Kctd9 – BTB/POZ domain-containing protein KCTD9 in Mus musculus [Q80UN1]

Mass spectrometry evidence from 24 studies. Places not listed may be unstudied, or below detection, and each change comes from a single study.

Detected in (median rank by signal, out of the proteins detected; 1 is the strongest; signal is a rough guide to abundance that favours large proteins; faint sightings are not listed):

- MEF cells [no. 1300 of 5100 (1 study)]
- γδT17 cells [no. 2600 of 6100 (1 study)]
- colon [no. 3200 of 8800 (1 study)]
- hematopoietic progenitor cells [no. 2900 of 6600 (1 study)]
- adipose tissue [no. 3000 of 6500 (1 study)]
- CD8+ T cells [no. 3500 of 7800 (2 studies, 2200 to 4800)]
- IMG microglial cells [no. 3700 of 8100 (1 study)]
- lung [no. 3600 of 7700 (2 studies, 3600 to 3700)]
- anterior presomitic mesoderm [no. 3700 of 7800 (1 study)]
- somites [no. 3700 of 7800 (1 study)]
- posterior presomitic mesoderm [no. 3900 of 7800 (1 study)]
- heart [no. 3500 of 5900 (1 study)]
- lung fibroblasts [no. 4300 of 7100 (1 study)]
- BV-2 cells [no. 5100 of 8100 (1 study)]
- spermatocytes [no. 4700 of 7000 (1 study)]
- B cells [no. 5000 of 7500 (1 study)]
- dorsal root ganglion [no. 5700 of 8800 (2 studies, 5000 to 6400)]

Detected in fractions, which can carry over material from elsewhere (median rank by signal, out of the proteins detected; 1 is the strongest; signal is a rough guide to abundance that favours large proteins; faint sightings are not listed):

- liver, nuclear extract [no. 1900 of 6500 (1 study)]
- bone marrow, membranes [no. 2400 of 8500 (1 study)]

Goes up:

- immortalized mouse embryonic fibroblasts; Clpp knockout vs control, both with non-targeting siRNA: quantified only in CLPP KO (n=3)
- mouse embryonic fibroblast (MEF) cells; osmotic stress (sucrose 450 mosm/L, 24 h) vs control medium, both mock transfected: 1.6× (n=5)
- oocyte-like cells (mini-oocytes) induced in culture from mouse embryonic stem cells vs fully grown oocytes collected from ovaries of mice; 8F mini-oocytes (day 21) vs in vivo fully grown oocytes: 1.9× (n=3)
- RAW264.7-Dox-Cas9 mouse macrophage cells with Cas9 induced by doxycycline; Psmb7 knockout vs ROSA control knockout, both stimulated with LPS: 2× (n=3)

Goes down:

- immortalized mouse embryonic fibroblasts; Lonp1 siRNA knockdown vs non-targeting siRNA, both in Clpp knockout cells: quantified only in CLPP KO (n=3)
- immortalized adult-derived mouse microglial (IMG) cells; Kdm5b knockout pool vs wild type, both with LPS for 24 h: 1.5× (n=3)
- cultured primary mouse mast cells; IgE and IL-4 vs untreated: 1.7× (n=4)
- sorted male germ cells from mouse testis; early pachytene vs zygotene spermatocytes: 2.2× (n=3)
- sorted male germ cells from mouse testis; early diplotene vs late pachytene spermatocytes: 1.7× (n=3)

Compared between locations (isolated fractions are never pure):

- Mus musculus nuclear extract; kidney vs liver, ZT4: 3.1× lower (n=3)
- Mus musculus nuclear extract; kidney vs liver, ZT7: 3.3× lower (n=3)